== Orotidine 5'-phosphate decarboxylase (pyrF), Staphylococcus aureus ==

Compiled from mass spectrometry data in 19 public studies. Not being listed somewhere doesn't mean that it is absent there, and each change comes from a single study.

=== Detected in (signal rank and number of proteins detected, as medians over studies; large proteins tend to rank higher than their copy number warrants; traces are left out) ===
• cultured cells | #570 of 1400 (17 studies, middle half 420 to 720)

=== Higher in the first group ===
• ciprofloxacin-resistant Staphylococcus aureus (strain NCTC 8325 background) vs ciprofloxacin-sensitive Staphylococcus aureus (strain NCTC 8325 background) | ciprofloxacin-resistant vs ciprofloxacin-sensitive strain, both in TSB medium | 2× (n=3)
• Staphylococcus aureus USA300 JE2 strains grown in Mueller-Hinton broth | monensin-resistant mutant 1 vs susceptible parent strain | 1.4× (n=2)
• Staphylococcus aureus USA300 JE2 strains grown in Mueller-Hinton broth | monensin-resistant mutant 2 vs susceptible parent strain | 2.1× (n=2)
• Staphylococcus aureus USA300 JE2 strains grown in Mueller-Hinton broth | monensin-resistant mutant 3 vs susceptible parent strain | 2× (n=2)
• Staphylococcus aureus USA300 JE2 strains grown in Mueller-Hinton broth | monensin-resistant mutant 4 vs susceptible parent strain | 2.2× (n=2)

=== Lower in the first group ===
• S. aureus Newman cultured in TSB | crizotinib (0.5x MIC, 2 h) vs untreated | 3.2× (n=3)
• ciprofloxacin-resistant Staphylococcus aureus (strain NCTC 8325 background) | A549 cell infection environment vs TSB medium | 2.5× (n=3)
• Staphylococcus aureus NCTC 8325 cultures in exponential growth phase | 3.13 µM I16 vs DMSO, exponential phase | 3× (n=3)
• Staphylococcus aureus USA300 LAC wild-type cells grown in TSB | 500 µM 2,2-dipyridyl (6 h) vs untreated | 2.8× (n=3)
• Staphylococcus aureus USA300 Lac (JE2) cells | 6 µM L15 (5 h) vs DMSO | 1.6× (n=4)
• secreted proteins from Staphylococcus aureus USA300 LAC cultures grown in TSB | 6 h vs 3 h of growth | 2× (n=4)
• Staphylococcus aureus JE2 (MRSA) cultures grown on agar | growth on bovine serum vs growth on BHI | 2.6× (n=5)
• Staphylococcus aureus JE2 (MRSA) cultures grown on agar | growth in milk vs growth on BHI | 2.2× (n=5)